I79_003599 Chondroitin sulfate proteoglycan 4, Cricetulus griseus

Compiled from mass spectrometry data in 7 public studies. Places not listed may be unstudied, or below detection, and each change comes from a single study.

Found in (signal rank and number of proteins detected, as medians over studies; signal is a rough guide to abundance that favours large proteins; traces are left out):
CHO-K1GS cells | no. 23 of 4700 (1 study)
CHO-K1 cells | no. 190 of 3700 (4 studies, 56 to 510)
CHO cells | no. 680 of 1200 (1 study)

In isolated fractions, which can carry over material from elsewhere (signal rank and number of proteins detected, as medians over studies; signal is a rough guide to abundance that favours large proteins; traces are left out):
CHO-K1 cells, culture medium | no. 4 of 100 (1 study)
CHO cells, subcellular fractions pooled | no. 31 of 4600 (1 study)
CHO-K1 cells, microvesicles | no. 26 of 300 (1 study)
CHO-K1 cells, extracellular vesicles | no. 28 of 280 (1 study)
CHO cells, culture medium | no. 110 of 1400 (1 study)

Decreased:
concentrated feed (hyperosmolality) vs control medium addition, day 8 [CHO DP-12 cells in fed-batch suspension culture, day 8]: quantified only in control day 8 (n=4)
stationary phase (168 h) vs exponential growth phase (96 h) [non-antibody-producing CHO-K1GS cells grown in shake-flask culture]: 1.7× (n=4)

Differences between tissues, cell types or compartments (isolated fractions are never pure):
small extracellular vesicles vs soluble host cell protein, logarithmic phase [Cricetulus griseus CHO-K1 cells]: 2.4× lower (n=2)